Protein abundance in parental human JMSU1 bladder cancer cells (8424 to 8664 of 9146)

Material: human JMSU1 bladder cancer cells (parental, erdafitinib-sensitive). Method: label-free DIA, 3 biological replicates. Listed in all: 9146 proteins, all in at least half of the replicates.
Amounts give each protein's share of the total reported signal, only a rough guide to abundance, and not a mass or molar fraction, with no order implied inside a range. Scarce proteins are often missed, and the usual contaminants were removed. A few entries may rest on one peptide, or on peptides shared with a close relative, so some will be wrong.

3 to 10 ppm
• ABCA13 (ATP-binding cassette sub-family A member 13)
• ABHD15 (Protein ABHD15)
• ABTB2 (Ankyrin repeat and BTB/POZ domain-containing protein 2)
• ACTN3 (Alpha-actinin-3)
• ACVR2A (Activin receptor type-2A)
• ADAM22 (Disintegrin and metalloproteinase domain-containing protein 22)
• ADGRL1 (Adhesion G protein-coupled receptor L1)
• ALG13 (UDP-N-acetylglucosamine transferase subunit ALG13)
• ANKRD36C (Ankyrin repeat domain-containing protein 36C)
• ANKRD46 (Ankyrin repeat domain-containing protein 46)
• ANKS3 (Ankyrin repeat and SAM domain-containing protein 3)
• AP1S3 (AP-1 complex subunit sigma-3)
• AP4S1 (AP-4 complex subunit sigma-1)
• APH1A (Gamma-secretase subunit APH-1A)
• ARHGEF3 (Rho guanine nucleotide exchange factor 3)
• ARL8A (ADP-ribosylation factor-like protein 8A)
• ARSJ (Arylsulfatase J)
• ARSK (Arylsulfatase K)
• ASB7 (Ankyrin repeat and SOCS box protein 7)
• ATP5IF1 (ATPase inhibitor, mitochondrial)
• ATP9A (Probable phospholipid-transporting ATPase IIA)
• ATXN7L3 (Ataxin-7-like protein 3)
• B9D2 (B9 domain-containing protein 2)
• BCDIN3D (RNA 5'-monophosphate methyltransferase)
• BEX1 (Protein BEX1)
• BHLHE40 (Class E basic helix-loop-helix protein 40)
• BNIP3 (BCL2/adenovirus E1B 19 kDa protein-interacting protein 3)
• BTG3 (Protein BTG3)
• C12orf60 (Uncharacterized protein C12orf60)
• CAMKMT (Calmodulin-lysine N-methyltransferase)
• CC2D2A (Coiled-coil and C2 domain-containing protein 2A)
• CDC42EP2 (Cdc42 effector protein 2)
• CDC42SE2 (CDC42 small effector protein 2)
• CECR2 (Chromatin remodeling regulator CECR2)
• CENPT (Centromere protein T)
• CEP104 (Centrosomal protein of 104 kDa)
• CEP70 (Centrosomal protein of 70 kDa)
• CMYA5 (Cardiomyopathy-associated protein 5)
• COA6 (Cytochrome c oxidase assembly factor 6 homolog)
• COMP (Cartilage oligomeric matrix protein)
• CRADD (Death domain-containing protein CRADD)
• CREB3 (Cyclic AMP-responsive element-binding protein 3)
• CREBL2 (cAMP-responsive element-binding protein-like 2)
• CREBZF (CREB/ATF bZIP transcription factor)
• CSNK1G2 (Casein kinase I isoform gamma-2)
• CTAG1A (Cancer/testis antigen 1)
• CTF1 (Cardiotrophin-1)
• CYBA (Cytochrome b-245 light chain)
• DDO (D-aspartate oxidase)
• DENND2D (DENN domain-containing protein 2D)
• DHRS7 (Dehydrogenase/reductase SDR family member 7)
• DNAAF11 (Dynein axonemal assembly factor 11)
• DNAJC18 (DnaJ homolog subfamily C member 18)
• DNAJC24 (DnaJ homolog subfamily C member 24)
• EEPD1 (Endonuclease/exonuclease/phosphatase family domain-containing protein 1)
• EFNB2 (Ephrin-B2)
• EGFL7 (Epidermal growth factor-like protein 7)
• EIF4EBP1 (Eukaryotic translation initiation factor 4E-binding protein 1)
• EMB (Embigin)
• ENDOG (Endonuclease G, mitochondrial)
• ERRFI1 (ERBB receptor feedback inhibitor 1)
• ERVMER34-1 (Endogenous retroviral envelope protein HEMO)
• F3 (Tissue factor)
• FAM200A (Protein FAM200A)
• FCGRT (IgG receptor FcRn large subunit p51)
• FHIP1A (FHF complex subunit HOOK-interacting protein 1A)
• FLRT2 (Leucine-rich repeat transmembrane protein FLRT2)
• FOXE1 (Forkhead box protein E1)
• FOXP1 (Forkhead box protein P1)
• FST (Follistatin)
• GABARAP (Gamma-aminobutyric acid receptor-associated protein)
• GDF11 (Growth/differentiation factor 11)
• GET1 (Guided entry of tail-anchored proteins factor 1)
• GLMP (Glycosylated lysosomal membrane protein)
• GORASP1 (Golgi reassembly-stacking protein 1)
• GPATCH2L (G patch domain-containing protein 2-like)
• GPRC5B (G-protein coupled receptor family C group 5 member B)
• GRIP1 (Glutamate receptor-interacting protein 1)
• GSTM2 (Glutathione S-transferase Mu 2)
• HERPUD1 (Homocysteine-responsive endoplasmic reticulum-resident ubiquitin-like domain member 1 protein)
• HOXB8 (Homeobox protein Hox-B8)
• HSP90AA4P (Putative heat shock protein HSP 90-alpha A4)
• HYCC1 (Hyccin)
• HYCC2 (Hyccin 2)
• IFT80 (Intraflagellar transport protein 80 homolog)
• IFT88 (Intraflagellar transport protein 88 homolog)
• IL13RA2 (Interleukin-13 receptor subunit alpha-2)
• ITGB5 (Integrin beta-5)
• ITGBL1 (Integrin beta-like protein 1)
• ITPRIP (Inositol 1,4,5-trisphosphate receptor-interacting protein)
• KCTD2 (BTB/POZ domain-containing protein KCTD2)
• KDM4C (Lysine-specific demethylase 4C)
• KIFC3 (Kinesin-like protein KIFC3)
• KITLG (Kit ligand)
• KLF12 (Krueppel-like factor 12)
• KLHL13 (Kelch-like protein 13)
• KMT5A (N-lysine methyltransferase KMT5A)
• KRTCAP2 (Dolichyl-diphosphooligosaccharide--protein glycosyltransferase subunit KCP2)
• LIN28B (Protein lin-28 homolog B)
• LIN37 (Protein lin-37 homolog)
• LIPT1 (Lipoyl amidotransferase LIPT1, mitochondrial)
• LMBR1 (Limb region 1 protein homolog)
• MAFK (Transcription factor MafK)
• MAGEA3 (Melanoma-associated antigen 3)
• MALSU1 (Mitochondrial assembly of ribosomal large subunit protein 1)
• MAN1A1 (Mannosyl-oligosaccharide 1,2-alpha-mannosidase IA)
• MARCHF1 (E3 ubiquitin-protein ligase MARCHF1)
• MBP (Myelin basic protein)
• MEA1 (Male-enhanced antigen 1)
• MEGF8 (Multiple epidermal growth factor-like domains protein 8)
• MEIS1 (Homeobox protein Meis1)
• MFSD14A (Hippocampus abundant transcript 1 protein)
• MFSD14B (Hippocampus abundant transcript-like protein 1)
• MKS1 (Tectonic-like complex member MKS1)
• MNT (Max-binding protein MNT)
• MPLKIP (M-phase-specific PLK1-interacting protein)
• MREG (Melanoregulin)
• MRNIP (MRN complex-interacting protein)
• MTERF1 (Transcription termination factor 1, mitochondrial)
• MX1 (Interferon-induced GTP-binding protein Mx1)
• MXRA7 (Matrix-remodeling-associated protein 7)
• NAAA (N-acylethanolamine-hydrolyzing acid amidase)
• NCAM2 (Neural cell adhesion molecule 2)
• NET1 (Neuroepithelial cell-transforming gene 1 protein)
• NFE2L1 (Endoplasmic reticulum membrane sensor NFE2L1)
• NR3C2 (Mineralocorticoid receptor)
• NR5A2 (Nuclear receptor subfamily 5 group A member 2)
• NRG1 (Pro-neuregulin-1, membrane-bound isoform)
• NUDT14 (Uridine diphosphate glucose pyrophosphatase NUDT14)
• NXT1 (NTF2-related export protein 1)
• OAZ1 (Ornithine decarboxylase antizyme 1)
• OCC1 (Overexpressed in colon carcinoma 1 protein)
• ORMDL1 (ORM1-like protein 1)
• OSMR (Oncostatin-M-specific receptor subunit beta)
• PARP3 (Protein mono-ADP-ribosyltransferase PARP3)
• PCGF2 (Polycomb group RING finger protein 2)
• PCNX1 (Pecanex-like protein 1)
• PCSK7 (Proprotein convertase subtilisin/kexin type 7)
• PEX16 (Peroxisomal membrane protein PEX16)
• PGAP6 (Post-GPI attachment to proteins factor 6)
• PHC1 (Polyhomeotic-like protein 1)
• PHTF1 (Protein PHTF1)
• PIGN (GPI ethanolamine phosphate transferase 1)
• PITPNM3 (Membrane-associated phosphatidylinositol transfer protein 3)
• PKIA (cAMP-dependent protein kinase inhibitor alpha)
• PLEKHG2 (Pleckstrin homology domain-containing family G member 2)
• PLEKHH2 (Pleckstrin homology domain-containing family H member 2)
• PRDM4 (PR domain zinc finger protein 4)
• PRDM5 (PR domain zinc finger protein 5)
• PRDM8 (PR domain zinc finger protein 8)
• PRKCI (Protein kinase C iota type)
• PRKRIP1 (PRKR-interacting protein 1)
• PRR7 (Proline-rich protein 7)
• PSG1 (Pregnancy-specific beta-1-glycoprotein 1)
• PSTK (L-seryl-tRNA(Sec) kinase)
• PTP4A3 (Protein tyrosine phosphatase type IVA 3)
• PTPRA (Receptor-type tyrosine-protein phosphatase alpha)
• PXDC1 (PX domain-containing protein 1)
• RAB36 (Ras-related protein Rab-36)
• RGL3 (Ral guanine nucleotide dissociation stimulator-like 3)
• RHBDD2 (Rhomboid domain-containing protein 2)
• RIPK4 (Receptor-interacting serine/threonine-protein kinase 4)
• RLIM (E3 ubiquitin-protein ligase RLIM)
• RNASE4 (Ribonuclease 4)
• RNASEL (2-5A-dependent ribonuclease)
• RNFT2 (E3 ubiquitin-protein ligase RNFT2)
• RPL22L1 (Ribosomal protein eL22-like)
• RSL24D1 (Probable ribosome biogenesis protein RLP24)
• RTN1 (Reticulon-1)
• RUNX3 (Runt-related transcription factor 3)
• RXYLT1 (Ribitol-5-phosphate xylosyltransferase 1)
• S1PR5 (Sphingosine 1-phosphate receptor 5)
• SAC3D1 (SAC3 domain-containing protein 1)
• SEC22A (Vesicle-trafficking protein SEC22a)
• SEL1L3 (Protein sel-1 homolog 3)
• SEMA4D (Semaphorin-4D)
• SH2D3A (SH2 domain-containing protein 3A)
• SH3BGRL2 (SH3 domain-binding glutamic acid-rich-like protein 2)
• SLC11A2 (Natural resistance-associated macrophage protein 2)
• SLC16A10 (Monocarboxylate transporter 10)
• SLC25A44 (Solute carrier family 25 member 44)
• SLC2A13 (Proton myo-inositol cotransporter)
• SLC41A1 (Solute carrier family 41 member 1)
• SLC43A3 (Equilibrative nucleobase transporter 1)
• SLCO4C1 (Solute carrier organic anion transporter family member 4C1)
• SMAP (Small acidic protein)
• SMIM20 (Small integral membrane protein 20)
• SMOX (Spermine oxidase)
• SNX19 (Sorting nexin-19)
• SPIN2A/SPIN2B (Spindlin-2A)
• SPIN3 (Spindlin-3)
• SPIRE2 (Protein spire homolog 2)
• SPNS2 (Sphingosine-1-phosphate transporter SPNS2)
• SPON1 (Spondin-1)
• SPRED2 (Sprouty-related, EVH1 domain-containing protein 2)
• SS18 (Protein SSXT)
• STK40 (Serine/threonine-protein kinase 40)
• SUDS3 (Sin3 histone deacetylase corepressor complex component SDS3)
• TIMM17B (Mitochondrial import inner membrane translocase subunit Tim17-B)
• TINAGL1 (Tubulointerstitial nephritis antigen-like)
• TLE5 (TLE family member 5)
• TMEM102 (Transmembrane protein 102)
• TMEM128 (Transmembrane protein 128)
• TMEM242 (Transmembrane protein 242)
• TMEM260 (Protein O-mannosyl-transferase TMEM260)
• TNFRSF13C (Tumor necrosis factor receptor superfamily member 13C)
• TNFSF9 (Tumor necrosis factor ligand superfamily member 9)
• TOB2 (Protein Tob2)
• TOMM6 (Mitochondrial import receptor subunit TOM6 homolog)
• TOR2A (Torsin-2A)
• TRIM34 (E3 ubiquitin-protein ligase TRIM34)
• TSPAN33 (Tetraspanin-33)
• UBALD2 (UBA-like domain-containing protein 2)
• UBE2E1 (Ubiquitin-conjugating enzyme E2 E1)
• UBE2F (NEDD8-conjugating enzyme UBE2F)
• UBE2L6 (Ubiquitin/ISG15-conjugating enzyme E2 L6)
• UBN1 (Ubinuclein-1)
• UCP2 (Dicarboxylate carrier SLC25A8)
• UQCR10 (Cytochrome b-c1 complex subunit 9)
• XRCC2 (DNA repair protein XRCC2)
• ZBTB43 (Zinc finger and BTB domain-containing protein 43)
• ZBTB5 (Zinc finger and BTB domain-containing protein 5)
• ZC3HAV1L (Zinc finger CCCH-type antiviral protein 1-like)
• ZCCHC2 (Zinc finger CCHC domain-containing protein 2)
• ZCCHC7 (Zinc finger CCHC domain-containing protein 7)
• ZDHHC24 (Probable palmitoyltransferase ZDHHC24)
• ZFAND3 (AN1-type zinc finger protein 3)
• ZFP2 (Zinc finger protein ZFP2)
• ZKSCAN1 (Zinc finger protein with KRAB and SCAN domains 1)
• ZMIZ1 (Zinc finger MIZ domain-containing protein 1)
• ZMYND19 (Zinc finger MYND domain-containing protein 19)
• ZNF227 (Zinc finger protein 227)
• ZNF276 (Zinc finger protein 276)
• ZNF32 (Zinc finger protein 32)
• ZNF57 (Zinc finger protein 57)
• ZNF654 (Zinc finger protein 654)
• ZRSR2 (U2 small nuclear ribonucleoprotein auxiliary factor 35 kDa subunit-related protein 2)
• ZSCAN25 (Zinc finger and SCAN domain-containing protein 25)
• ZSWIM3 (Zinc finger SWIM domain-containing protein 3)
• ZSWIM9 (Uncharacterized protein ZSWIM9)
• ZUP1 (Zinc finger-containing ubiquitin peptidase 1)